**Homo sapiens FSTL5 Follistatin-related protein 5 [Q8N475]**

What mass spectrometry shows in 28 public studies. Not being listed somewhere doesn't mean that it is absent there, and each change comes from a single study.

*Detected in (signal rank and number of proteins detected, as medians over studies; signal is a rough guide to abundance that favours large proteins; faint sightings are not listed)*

aqueous humor — #180 of 740 (6 studies, 98 to 380)
vitreous humor — #180 of 600 (4 studies, 56 to 200)
cerebrospinal fluid — #510 of 1100 (11 studies, middle half 440 to 770)
TT cells — #3900 of 8100 (1 study)
cortical organoids — #4200 of 6100 (1 study)

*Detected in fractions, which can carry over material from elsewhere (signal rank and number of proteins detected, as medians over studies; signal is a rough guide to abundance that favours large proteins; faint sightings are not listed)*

NCI-H2081 cells, culture medium — #6 of 1400 (1 study)
NB-19 cells, culture medium — #67 of 750 (1 study)
Kelly cells, culture medium — #70 of 690 (1 study)
HCC4018 cells, culture medium — #240 of 1500 (1 study)
cerebral organoids, extracellular vesicles — #370 of 1300 (1 study)

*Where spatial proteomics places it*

nucleus (UniProt gives secreted) — NCI-H727 cells
endoplasmic reticulum (UniProt gives secreted) — iNeurons

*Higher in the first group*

cortical organoids (IDMA medium) vs undifferentiated iPSCs, in 10-week cortical organoids differentiated from human induced pluripotent stem cells vs human induced pluripotent stem cells (UCLiOO017-A-1 line): quantified only in IDMA organoid (n=3)
cortical organoids (BrainPhys medium) vs undifferentiated iPSCs, in 10-week cortical organoids differentiated from human induced pluripotent stem cells vs human induced pluripotent stem cells (UCLiOO017-A-1 line): quantified only in BrainPhys organoid (n=3)